## Human serum proteins photo-crosslinked to Myocet liposomes, with versus without UV

Myocet is a non-PEGylated liposome formulation of the anthracycline doxorubicin. The liposomes were incubated in undiluted human serum, and a photoreactive lipid probe was activated by UV so that proteins in direct contact with the liposome surface became covalently attached and could be enriched. Samples kept without UV show proteins that co-purify by non-covalent association alone.

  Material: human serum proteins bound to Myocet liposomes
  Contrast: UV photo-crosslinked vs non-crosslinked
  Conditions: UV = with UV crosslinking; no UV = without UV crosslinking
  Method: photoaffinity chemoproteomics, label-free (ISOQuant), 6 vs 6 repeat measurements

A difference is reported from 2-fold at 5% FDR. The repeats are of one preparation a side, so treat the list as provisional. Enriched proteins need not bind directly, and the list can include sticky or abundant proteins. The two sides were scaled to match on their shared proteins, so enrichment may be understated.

Of 63 proteins tested, 3 were enriched.

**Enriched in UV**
Gene name,Description,Fold,Replicates agreeing
APOC3,Apolipoprotein C-III,3.4x,6/6
LYZ,Lysozyme C,3.1x,6/6
APOE,Apolipoprotein E,2.1x,6/6

Few proteins pass the test for enrichment by crosslinking: apolipoproteins C-III and E, which associate with lipid surfaces, and lysozyme C, a small cationic protein. The six replicates per condition are technical repeats, not independent sera.